Title: NDUFS7 NADH:ubiquinone oxidoreductase core subunit S7, Canis lupus

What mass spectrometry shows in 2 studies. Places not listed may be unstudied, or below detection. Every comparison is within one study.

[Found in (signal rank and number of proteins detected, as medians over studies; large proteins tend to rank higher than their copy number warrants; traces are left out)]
  endothelial colony-forming cells; no. 1900 of 7200 (1 study)

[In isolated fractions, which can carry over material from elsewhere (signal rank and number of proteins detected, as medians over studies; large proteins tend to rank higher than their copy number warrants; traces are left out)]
  distal colon, mucus; no. 620 of 3600 (1 study)
  duodenum, mucus; no. 610 of 3300 (1 study)
  proximal colon, mucus; no. 700 of 3200 (1 study)
  jejunum, mucus; no. 760 of 3500 (1 study)
  cecum, mucus; no. 810 of 2700 (1 study)
  ileum, mucus; no. 880 of 3100 (1 study)